== Peptidyl-prolyl cis-trans isomerase D (PPID) in Bos taurus ==

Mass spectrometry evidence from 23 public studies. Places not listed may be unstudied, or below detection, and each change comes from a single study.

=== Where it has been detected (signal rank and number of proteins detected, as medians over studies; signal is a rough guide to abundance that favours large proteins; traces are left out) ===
arcuate nucleus; no. 270 of 4300 (1 study)
testis; no. 280 of 4400 (1 study)
MDBK cells (Bos taurus with Caprine alphaherpesvirus 1); no. 260 of 3100 (1 study)
MDBK cells; no. 270 of 3100 (1 study)
myoblasts; no. 640 of 4800 (1 study)
soft palate epithelial cells (Bos taurus with Foot-and-mouth disease virus); no. 460 of 2400 (1 study)
rumen wall; no. 250 of 560 (1 study)
8-12 cell embryo; no. 440 of 1600 (1 study)
rumen epithelium; no. 650 of 3000 (1 study)
submandibular gland; no. 680 of 3100 (1 study)
kidney; no. 920 of 5200 (1 study)
anterior pituitary; no. 800 of 3800 (1 study)
endometrial epithelial cells; no. 550 of 1700 (1 study)
blastocyst; no. 720 of 2200 (2 studies, 380 to 1100)
oocytes; no. 390 of 560 (1 study)
vitreous humor; no. 560 of 1200 (1 study)
embryo; no. 730 of 1700 (1 study)
corpus luteum; no. 760 of 1700 (1 study)
4-6 cell embryo; no. 790 of 1600 (1 study)
skeletal muscle; no. 600 of 940 (1 study)
granulosa cells; no. 1300 of 4100 (1 study)
cumulus cells; no. 1300 of 2100 (1 study)

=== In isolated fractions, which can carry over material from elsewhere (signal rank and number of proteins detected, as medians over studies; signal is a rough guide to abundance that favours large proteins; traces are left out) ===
BL20 cells, extracellular vesicles (Bos taurus with Theileria annulata); no. 140 of 810 (1 study)

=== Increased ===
heat inactivation after EV depletion vs no heat inactivation [small extracellular vesicles isolated by ultracentrifugation from foetal bovine serum]: 2.9x (n=3)

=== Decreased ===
conventional differentiation medium vs undifferentiated myoblasts in myoblast medium [primary bovine myoblast lines derived from skeletal muscle and expanded in culture]: 2.1x (n=2)

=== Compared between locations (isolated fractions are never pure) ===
outer cortex region 2 vs inner cortex [insoluble fraction of lens cortex fiber cells from bovine lenses]: 1.8x lower (n=4)